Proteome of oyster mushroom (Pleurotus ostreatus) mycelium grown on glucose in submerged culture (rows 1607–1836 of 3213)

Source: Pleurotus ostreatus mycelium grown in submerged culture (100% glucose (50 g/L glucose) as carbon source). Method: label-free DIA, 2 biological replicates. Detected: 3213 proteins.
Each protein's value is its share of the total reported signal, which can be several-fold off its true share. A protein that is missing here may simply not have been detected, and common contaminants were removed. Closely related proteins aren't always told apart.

| Symbol | Accession | Protein | Abundance (ppm) |
| --- | --- | --- | --- |
| PLEOSDRAFT_1074021 | A0A067PBY2 | GST N-terminal domain-containing protein | 57 |
| PLEOSDRAFT_1076723 | A0A067NU20 | 2-hydroxyacid dehydrogenase | 57 |
| PLEOSDRAFT_162808 | A0A067N555 | Haloacid dehalogenase | 57 |
| PLEOSDRAFT_1046210 | A0A067NBS9 | Glutathione synthetase | 57 |
| PLEOSDRAFT_1078273 | A0A067ND09 | RRM domain-containing protein | 57 |
| PLEOSDRAFT_24680 | A0A067NUL8 | USP domain-containing protein | 57 |
| PLEOSDRAFT_1095872 | A0A067NQ93 | Protein YOP1 | 57 |
| PLEOSDRAFT_1093971 | A0A067NP25 | CENP-V/GFA domain-containing protein | 57 |
| PLEOSDRAFT_35244 | A0A067N875 | Mitochondrial import receptor subunit TOM6 homolog | 57 |
| PLEOSDRAFT_1052387 | A0A067PCB4 | Pre-mRNA splicing factor | 57 |
| PLEOSDRAFT_1043238 | A0A067NFF0 | Helicase C-terminal domain-containing protein | 57 |
| PLEOSDRAFT_1089818 | A0A067NEZ0 | Protein kinase domain-containing protein | 56 |
| PLEOSDRAFT_1107708 | A0A067NL19 | Pre-rRNA-processing protein TSR2 | 56 |
| PLEOSDRAFT_1036089 | A0A067NSN8 | G domain-containing protein | 56 |
| PLEOSDRAFT_1088978 | A0A067NM94 | DUF962-domain-containing protein | 56 |
| PLEOSDRAFT_1074825 | A0A067P233 | U2 small nuclear ribonucleoprotein A' | 56 |
| PLEOSDRAFT_1104413 | A0A067NL30 | START domain-containing protein | 56 |
| PLEOSDRAFT_1073916 | A0A067P098 | Malic enzyme | 56 |
| PLEOSDRAFT_1114007 | A0A067NAT9 | Methyltransf_2 domain-containing protein | 56 |
| PLEOSDRAFT_1037406 | A0A067NQT3 | MFS general substrate transporter | 56 |
| PLEOSDRAFT_33258 | A0A067NLV7 | Mitochondrial import inner membrane translocase subunit | 56 |
| PLEOSDRAFT_1066563 | A0A067NCA5 | RRM domain-containing protein | 56 |
| PLEOSDRAFT_1063015 | A0A067P3T1 | Glycine cleavage system P protein | 56 |
| PLEOSDRAFT_26524 | A0A067NKJ9 | AB hydrolase-1 domain-containing protein | 56 |
| PLEOSDRAFT_1098946 | A0A067NY16 | Transcription elongation factor SPT5 | 56 |
| PLEOSDRAFT_52207 | A0A067NAA3 | SPX domain-containing protein | 56 |
| PLEOSDRAFT_1031833 | A0A067PDC1 | Mitochondrial large subunit ribosomal protein-domain-containing protein | 56 |
| PLEOSDRAFT_33052 | A0A067NBP0 | Phosphoglycerate mutase-like protein | 56 |
| PLEOSDRAFT_30735 | A0A067NFF9 | ATP-dependent (S)-NAD(P)H-hydrate dehydratase | 55 |
| PAC1 | A0A067P4L0 | Nuclear distribution protein PAC1 | 55 |
| PLEOSDRAFT_1088955 | A0A067NPQ3 | Coiled-coil domain-containing protein 58 | 55 |
| PLEOSDRAFT_60836 | A0A067NYC2 | MHD domain-containing protein | 55 |
| PLEOSDRAFT_1037674 | A0A067NT30 | Glutamate--tRNA ligase | 55 |
| PLEOSDRAFT_1079134 | A0A067NJU8 | Thioesterase/thiol ester dehydrase-isomerase | 55 |
| PLEOSDRAFT_1077398 | A0A067NS22 | Pyridoxal kinase | 55 |
| PLEOSDRAFT_1088200 | A0A067P6K5 | SAM_MT_ERG6_SMT domain-containing protein | 55 |
| PLEOSDRAFT_34805 | A0A067NKD1 | Non-ribosomal peptide synthetase | 55 |
| PLEOSDRAFT_1091068 | A0A067NFG5 | Ras-domain-containing protein | 55 |
| PLEOSDRAFT_1095483 | A0A067PB07 | Aa_trans domain-containing protein | 55 |
| NDUFA4 | A0A067NMX5 | NDUFA4, NADH dehydrogenase alpha subcomplex, 9kDa subunit | 55 |
| plyA | A0A067NCW7 | Ostreolysin-like protein | 54 |
| PLEOSDRAFT_1077222 | A0A067NMY4 | Kinase-like protein | 54 |
| PLEOSDRAFT_1068339 | A0A067NGY3 | S4 domain-containing protein | 54 |
| PLEOSDRAFT_172616 | A0A067NY81 | Alcohol oxidase | 54 |
| PLEOSDRAFT_1090490 | A0A067NMP1 | DUF3421 domain-containing protein | 54 |
| PLEOSDRAFT_1033756 | A0A067P0Z3 | MI domain-containing protein | 54 |
| PLEOSDRAFT_1034827 | A0A067NXG3 | Velvet domain-containing protein | 54 |
| PLEOSDRAFT_1036850 | A0A067P6B3 | Importin N-terminal domain-containing protein | 54 |
| PLEOSDRAFT_1067485 | A0A067N9G3 | Cytochrome b5 heme-binding domain-containing protein | 54 |
| PLEOSDRAFT_1092904 | A0A067NMY1 | Nucleoporin Nup120/160-domain-containing protein | 54 |
| PLEOSDRAFT_1073569 | A0A067PBP7 | Formyltetrahydrofolate synthetase | 54 |
| PLEOSDRAFT_33522 | A0A067NCL2 | Adenine nucleotide transporter | 54 |
| PLEOSDRAFT_1099105 | A0A067P9L7 | E3 ubiquitin-protein ligase PEP5 | 54 |
| PLEOSDRAFT_48690 | A0A067NY19 | DHHA2 domain-containing protein | 54 |
| PLEOSDRAFT_1067385 | A0A067NLU5 | Ras-related protein Rap-1b | 54 |
| PLEOSDRAFT_1068930 | A0A067N3U8 | GTP-binding protein rhoA | 54 |
| PLEOSDRAFT_62301 | A0A067NI09 | Endoplasmic reticulum Ca-transporting P-type ATPase | 54 |
| PLEOSDRAFT_1036500 | A0A067NVL5 | PX domain-containing protein | 54 |
| PLEOSDRAFT_1087353 | A0A067NGJ1 | DUF1579 domain-containing protein | 54 |
| PLEOSDRAFT_1111667 | A0A067P5C6 | DUF605-domain-containing protein | 54 |
| PLEOSDRAFT_1101559 | A0A067NU80 | Rhodanese-like protein | 54 |
| PLEOSDRAFT_30170 | A0A067NGF2 | UPF0662 protein | 53 |
| HCR1 | A0A067N960 | Eukaryotic translation initiation factor 3 subunit J | 53 |
| PLEOSDRAFT_1053341 | A0A067P6M2 | Glycoside hydrolase family 16 protein | 53 |
| PLEOSDRAFT_1033992 | A0A067NY22 | BRO1 domain-containing protein | 53 |
| PLEOSDRAFT_168595 | A0A067NSY3 | CP2 domain-containing protein | 53 |
| PLEOSDRAFT_1092626 | A0A067P6R1 | Non-specific serine/threonine protein kinase | 53 |
| PLEOSDRAFT_1062815 | A0A067NV27 | Peroxisomal membrane protein PEX16 | 53 |
| PLEOSDRAFT_1046493 | A0A067NN21 | PH domain-containing protein | 53 |
| PLEOSDRAFT_157679 | A0A067NK63 | Mitochondrial carrier | 53 |
| PLEOSDRAFT_1060638 | A0A067PAN8 | GDP-L-fucose synthase | 53 |
| PLEOSDRAFT_1087951 | A0A067P130 | Ubiquinol-cytochrome c reductase complex 6.7 kDa protein | 53 |
| PLEOSDRAFT_1075572 | A0A067P543 | Glyoxylate reductase/hydroxypyruvate reductase | 53 |
| PLEOSDRAFT_1113776 | A0A067NLD6 | Methionine aminopeptidase 2 | 53 |
| PLEOSDRAFT_41480 | A0A067NKC5 | Aldo/keto reductase | 53 |
| PLEOSDRAFT_1089687 | A0A067NXR0 | Coat protein | 53 |
| PLEOSDRAFT_1073328 | A0A067NYK1 | ThiF domain-containing protein | 53 |
| PLEOSDRAFT_154709 | A0A067P291 | NAD(P)-binding protein | 53 |
| PLEOSDRAFT_48944 | A0A067P7U7 | MR_MLE domain-containing protein | 53 |
| PLEOSDRAFT_38169 | A0A067NPD0 | Vesicle-fusing ATPase | 53 |
| PLEOSDRAFT_1074135 | A0A067P4C3 | Helicase C-terminal domain-containing protein | 53 |
| PLEOSDRAFT_1066102 | A0A067NFN6 | Chromo domain-containing protein | 52 |
| PLEOSDRAFT_159203 | A0A067NIT3 | PHF5-like protein | 52 |
| PLEOSDRAFT_1091347 | A0A067P1N5 | Signal recognition particle 54 kDa protein | 52 |
| PLEOSDRAFT_1038632 | A0A067NM40 | Inositol hexakisphosphate and diphosphoinositol-pentakisphosphate kinase | 52 |
| PLEOSDRAFT_1056728 | A0A067NVV7 | L-lactate dehydrogenase (Cytochrome) | 52 |
| PLEOSDRAFT_1039215 | A0A067NN60 | MPN domain-containing protein | 52 |
| PLEOSDRAFT_1066264 | A0A067NS98 | Mitochondrial import inner membrane translocase subunit TIM23 | 52 |
| PLEOSDRAFT_1093456 | A0A067NJH3 | Late embryogenesis abundant protein | 52 |
| PLEOSDRAFT_61361 | A0A067NXK3 | Thioredoxin-domain-containing protein | 52 |
| PLEOSDRAFT_1091631 | A0A067P0B6 | RRM domain-containing protein | 52 |
| PLEOSDRAFT_1062993 | A0A067NSJ1 | DNA-directed RNA polymerase subunit beta | 52 |
| PLEOSDRAFT_1073557 | A0A067PA52 | UPF0658 Golgi apparatus membrane protein C23H3.04 | 52 |
| PLEOSDRAFT_1056440 | A0A067NIT0 | Palmitoyl-protein thioesterase 1 | 52 |
| PLEOSDRAFT_1040259 | A0A067NMC0 | ER membrane protein complex subunit 3 | 52 |
| PLEOSDRAFT_1114726 | A0A067N7E2 | Non-specific serine/threonine protein kinase | 52 |
| PLEOSDRAFT_1063965 | A0A067NM77 | 3-isopropylmalate dehydratase | 52 |
| PLEOSDRAFT_51708 | A0A067NEV7 | P-loop containing nucleoside triphosphate hydrolase protein | 52 |
| PLEOSDRAFT_1038101 | A0A067NLJ2 | RFX-type winged-helix domain-containing protein | 51 |
| PLEOSDRAFT_1034450 | A0A067NYG7 | Protein prenylyltransferase | 51 |
| PLEOSDRAFT_1078267 | A0A067NG10 | ThiF domain-containing protein | 51 |
| PLEOSDRAFT_1062961 | A0A067P3M0 | Ribonuclease T(2) | 51 |
| PLEOSDRAFT_1075736 | A0A067NZ17 | Ig-like domain-containing protein | 51 |
| PLEOSDRAFT_19428 | A0A067NZ60 | Carboxypeptidase | 51 |
| PLEOSDRAFT_1087821 | A0A067PAK9 | Glycoside hydrolase family 43 protein | 51 |
| PLEOSDRAFT_1032392 | A0A067NYB1 | Zn(2)-C6 fungal-type domain-containing protein | 51 |
| PLEOSDRAFT_1058116 | A0A067ND43 | Carbonic anhydrase | 50 |
| PLEOSDRAFT_1031207 | A0A067P1F8 | Dolichyl-diphosphooligosaccharide--protein glycosyltransferase subunit WBP1 | 50 |
| PLEOSDRAFT_1055206 | A0A067NMQ9 | EF-hand | 50 |
| PLEOSDRAFT_1062311 | A0A067NT19 | PSP1 C-terminal domain-containing protein | 50 |
| PLEOSDRAFT_1045927 | A0A067NDA6 | Transmembrane protein | 50 |
| PLEOSDRAFT_1114301 | A0A067N5K9 | FAD_binding_3 domain-containing protein | 50 |
| PLEOSDRAFT_172910 | A0A067P3E8 | Utp12 domain-containing protein | 50 |
| PLEOSDRAFT_1093051 | A0A067NZK0 | Thioredoxin-like_fold domain-containing protein | 50 |
| PLEOSDRAFT_49987 | A0A067NYP3 | S-methyl-5'-thioadenosine phosphorylase | 50 |
| PLEOSDRAFT_174273 | A0A067NPZ4 | NAD-dependent protein deacetylase | 50 |
| PLEOSDRAFT_1047891 | A0A067NJ45 | AP complex subunit beta | 50 |
| PLEOSDRAFT_1112670 | A0A067NVR2 | Allantoicase | 50 |
| PLEOSDRAFT_1094772 | A0A067N5W2 | MAPEG family protein | 50 |
| PLEOSDRAFT_1063669 | A0A067NZ94 | DUF1682-domain-containing protein | 50 |
| PLEOSDRAFT_1032104 | A0A067PCG5 | Kinase | 50 |
| PLEOSDRAFT_1037707 | A0A067NWE9 | Helicase ATP-binding domain-containing protein | 50 |
| PLEOSDRAFT_10571 | A0A067NF04 | PX domain-containing protein | 50 |
| PLEOSDRAFT_42178 | A0A067N508 | G domain-containing protein | 50 |
| PLEOSDRAFT_1093077 | A0A067NNI6 | Poly(A) polymerase | 50 |
| PLEOSDRAFT_1110219 | A0A067NX66 | Usp domain-containing protein | 50 |
| PLEOSDRAFT_60676 | A0A067P0W7 | Pre-mRNA-splicing factor SYF1 | 50 |
| PLEOSDRAFT_1076287 | A0A067P115 | Uroporphyrinogen decarboxylase | 49 |
| PLEOSDRAFT_1076451 | A0A067P095 | Vacuolar protein sorting-associated protein 41 | 49 |
| PLEOSDRAFT_162749 | A0A067N8C7 | ClpP/crotonase | 49 |
| PLEOSDRAFT_1084812 | A0A067NBB5 | Non-specific serine/threonine protein kinase | 49 |
| PLEOSDRAFT_52993 | A0A067NGI8 | Ubiquitin carboxyl-terminal hydrolase | 49 |
| PLEOSDRAFT_176003 | A0A067NMF1 | Zn(2)-C6 fungal-type domain-containing protein | 49 |
| PLEOSDRAFT_1032744 | A0A067PD24 | IGR domain-containing protein | 49 |
| PLEOSDRAFT_22227 | A0A067NYY7 | Acyl-CoA dehydrogenase | 49 |
| PLEOSDRAFT_51354 | A0A067NSH3 | Glutamate-5-semialdehyde dehydrogenase | 49 |
| PLEOSDRAFT_1106275 | A0A067NML3 | Protein kinase C | 49 |
| PLEOSDRAFT_1097386 | A0A067NGU3 | Bromo domain-containing protein | 49 |
| PLEOSDRAFT_50038 | A0A067NLR5 | GMC_OxRdtase_N domain-containing protein | 49 |
| PLEOSDRAFT_1111350 | A0A067NR01 | Chitinase | 49 |
| PLEOSDRAFT_1078760 | A0A067NCN9 | Periplasmic binding protein-like II | 49 |
| PLEOSDRAFT_1091949 | A0A067P833 | Cytochrome P450 | 49 |
| PLEOSDRAFT_1032362 | A0A067NY77 | P/Homo B domain-containing protein | 49 |
| PLEOSDRAFT_1053064 | A0A067P7C0 | 60S ribosomal export protein NMD3 | 49 |
| PLEOSDRAFT_1108339 | A0A067N787 | Bola-like protein | 49 |
| PLEOSDRAFT_172622 | A0A067NXK9 | ER membrane protein complex subunit 2 | 49 |
| PLEOSDRAFT_1073244 | A0A067P0W6 | RRM domain-containing protein | 48 |
| PLEOSDRAFT_61748 | A0A067NTZ0 | YTH domain-containing protein | 48 |
| PLEOSDRAFT_1103406 | A0A067NZ19 | Histidine biosynthesis trifunctional protein | 48 |
| PLEOSDRAFT_1093970 | A0A067NBI1 | Protein-tyrosine-phosphatase | 48 |
| PLEOSDRAFT_152448 | A0A067P3U8 | Aldo_ket_red domain-containing protein | 48 |
| PLEOSDRAFT_1038219 | A0A067P0T2 | RRM domain-containing protein | 48 |
| PLEOSDRAFT_49423 | A0A067NUM1 | Mannan endo-1,4-beta-mannosidase | 48 |
| PLEOSDRAFT_154296 | A0A067NVJ1 | AB hydrolase-1 domain-containing protein | 48 |
| PLEOSDRAFT_1036478 | A0A067NS28 | Imidazole glycerol phosphate synthase hisHF | 48 |
| PLEOSDRAFT_1109138 | A0A067NIB1 | FAD-binding PCMH-type domain-containing protein | 48 |
| PLEOSDRAFT_1053017 | A0A067NXH2 | Aldo_ket_red domain-containing protein | 48 |
| PLEOSDRAFT_1040580 | A0A067NVI3 | Autophagy-related protein 27 | 48 |
| PLEOSDRAFT_1059847 | A0A067NDU1 | SAM_MT_RSMB_NOP domain-containing protein | 48 |
| PLEOSDRAFT_1087686 | A0A067NYI8 | HSF_DOMAIN domain-containing protein | 48 |
| PLEOSDRAFT_1081184 | A0A067NUT2 | Aldehyde dehydrogenase | 48 |
| PLEOSDRAFT_1063969 | A0A067NQ97 | Oxidoreductase | 48 |
| PLEOSDRAFT_21100 | A0A067P149 | Glycoside hydrolase family 31 protein | 48 |
| PLEOSDRAFT_1038626 | A0A067NMP4 | Importin N-terminal domain-containing protein | 48 |
| PLEOSDRAFT_1092255 | A0A067NRX5 | Mitochondrial presequence protease | 48 |
| PLEOSDRAFT_1063593 | A0A067NXJ2 | RNA-binding domain-containing protein | 48 |
| PLEOSDRAFT_1077555 | A0A067NF73 | RING-type domain-containing protein | 48 |
| PLEOSDRAFT_1012168 | A0A067NEV2 | Peptidase_M48 domain-containing protein | 48 |
| PLEOSDRAFT_1073506 | A0A067NYS1 | Glutamine amidotransferase type-2 domain-containing protein | 47 |
| PLEOSDRAFT_1034320 | A0A067NXL9 | ARM repeat-containing protein | 47 |
| PLEOSDRAFT_21598 | A0A067P039 | Beta-glucosidase | 47 |
| PLEOSDRAFT_1108385 | A0A067N7V4 | NAD(P)-bd_dom domain-containing protein | 47 |
| PLEOSDRAFT_1101545 | A0A067NRK4 | Mitochondrial import inner membrane translocase subunit TIM10 | 47 |
| PLEOSDRAFT_1040697 | A0A067NTV8 | Glycoside hydrolase family 92 protein | 47 |
| PLEOSDRAFT_1094605 | A0A067NA87 | Not1-domain-containing protein | 47 |
| PLEOSDRAFT_1094693 | A0A067NKL8 | ABM domain-containing protein | 47 |
| PLEOSDRAFT_1065618 | A0A067NXP2 | SH3 domain-containing protein | 47 |
| PLEOSDRAFT_1111260 | A0A067P1T8 | Abhydrolase_2 domain-containing protein | 47 |
| PLEOSDRAFT_166368 | A0A067P3S1 | Beta-flanking protein | 47 |
| PLEOSDRAFT_1088051 | A0A067PE39 | GFO_IDH_MocA domain-containing protein | 47 |
| PLEOSDRAFT_1111494 | A0A067NUR8 | t-SNARE coiled-coil homology domain-containing protein | 47 |
| PLEOSDRAFT_46913 | A0A067NIE4 | Putative NDE2, mitochondrial external NADH dehydrogenase | 47 |
| PLEOSDRAFT_1063742 | A0A067NZE9 | Deoxyhypusine synthase | 47 |
| PLEOSDRAFT_1041259 | A0A067NV51 | Dipeptidase | 47 |
| PLEOSDRAFT_1095627 | A0A067P1D4 | F-box domain-containing protein | 47 |
| PLEOSDRAFT_1062843 | A0A067NV47 | Delta 8-(E)-sphingolipid desaturase | 47 |
| PLEOSDRAFT_1073728 | A0A067NZI9 | NEDD8-activating enzyme E1 catalytic subunit | 47 |
| PLEOSDRAFT_1101946 | A0A067NVD9 | Zn(2)-C6 fungal-type domain-containing protein | 47 |
| PLEOSDRAFT_1066756 | A0A067NNI7 | AMP deaminase | 47 |
| PLEOSDRAFT_176320 | A0A067NUY2 | Transcription factor | 47 |
| PLEOSDRAFT_1094051 | A0A067NF25 | Pkinase-domain-containing protein | 47 |
| PLEOSDRAFT_1113012 | A0A067NWG9 | Pinin_SDK_memA domain-containing protein | 47 |
| PLEOSDRAFT_1039337 | A0A067NMS5 | J domain-containing protein | 47 |
| PLEOSDRAFT_1063919 | A0A067NM46 | Streptomycin biosynthesis protein StrI | 47 |
| PLEOSDRAFT_1098246 | A0A067N2R4 | Pentatricopeptide repeat-containing protein | 47 |
| PLEOSDRAFT_174811 | A0A067N571 | Ubiquitin-like protein ATG12 | 47 |
| PLEOSDRAFT_162095 | A0A067NJZ2 | Glycoside hydrolase family 115 protein | 46 |
| PLEOSDRAFT_27635 | A0A067NL99 | Phosphoribosylaminoimidazole carboxylase | 46 |
| PLEOSDRAFT_1102620 | A0A067NWQ6 | PNPLA domain-containing protein | 46 |
| PLEOSDRAFT_1092046 | A0A067NQJ8 | Arginine biosynthesis bifunctional protein ArgJ, mitochondrial | 46 |
| PLEOSDRAFT_1062475 | A0A067P215 | WD_REPEATS_REGION domain-containing protein | 46 |
| PLEOSDRAFT_1061778 | A0A067P5F2 | Sacchrp_dh_NADP domain-containing protein | 46 |
| PLEOSDRAFT_1067469 | A0A067N9E0 | Protein arginine N-methyltransferase | 46 |
| PLEOSDRAFT_24024 | A0A067P4R9 | Protein kinase domain-containing protein | 46 |
| PLEOSDRAFT_1107670 | A0A067NA63 | Mitochondrial carrier protein | 46 |
| PLEOSDRAFT_161137 | A0A067NL71 | C3H1-type domain-containing protein | 46 |
| PLEOSDRAFT_28295 | A0A067NJN3 | NAD(+) diphosphatase | 46 |
| PLEOSDRAFT_1095040 | A0A067N481 | Glycoside hydrolase family 5 protein | 46 |
| PLEOSDRAFT_1106586 | A0A067NCT8 | GPI anchored protein | 46 |
| PLEOSDRAFT_1095121 | A0A067NFN1 | Spliceosomal protein DIB1 | 46 |
| PLEOSDRAFT_1048814 | A0A067N889 | Phospho-2-dehydro-3-deoxyheptonate aldolase | 46 |
| PLEOSDRAFT_1081132 | A0A067P4N3 | Phosducin domain-containing protein | 46 |
| PLEOSDRAFT_42813 | A0A067NYT2 | Acetolactate synthase | 46 |
| PLEOSDRAFT_1099226 | A0A067PA23 | ARM repeat-containing protein | 46 |
| PLEOSDRAFT_1055696 | A0A067NZX7 | B box-type domain-containing protein | 46 |
| PLEOSDRAFT_1105646 | A0A067NID5 | Choline-phosphate cytidylyltransferase | 46 |
| PLEOSDRAFT_52637 | A0A067N882 | C2 domain-containing protein | 46 |
| PLEOSDRAFT_31445 | A0A067NR77 | Aldo_ket_red domain-containing protein | 46 |
| PLEOSDRAFT_1035741 | A0A067P4V7 | Phosphoglycerate mutase-like protein | 46 |
| PLEOSDRAFT_1039721 | A0A067NY57 | Acetylornithine transaminase | 46 |
| PLEOSDRAFT_1055128 | A0A067NZW5 | Topoisomerase I damage affected protein 2 | 46 |
| PLEOSDRAFT_1039794 | A0A067NZX0 | NAD(P)-binding protein | 45 |
| PLEOSDRAFT_49247 | A0A067NTV5 | Developmentally-regulated GTP-binding protein 2 | 45 |
| PLEOSDRAFT_1036017 | A0A067P360 | Chorismate synthase | 45 |
| PLEOSDRAFT_40885 | A0A067NNU1 | Thioredoxin domain-containing protein | 45 |
| PLEOSDRAFT_1096206 | A0A067P479 | P-loop containing nucleoside triphosphate hydrolase protein | 45 |
| PLEOSDRAFT_1076334 | A0A067NRJ7 | Galactokinase | 45 |
| PLEOSDRAFT_27952 | A0A067NVE3 | Metallo-hydrolase/oxidoreductase | 45 |
| PLEOSDRAFT_1077810 | A0A067NTW0 | DUF590-domain-containing protein | 45 |
| PLEOSDRAFT_1032640 | A0A067P9D8 | TAP42-like protein | 45 |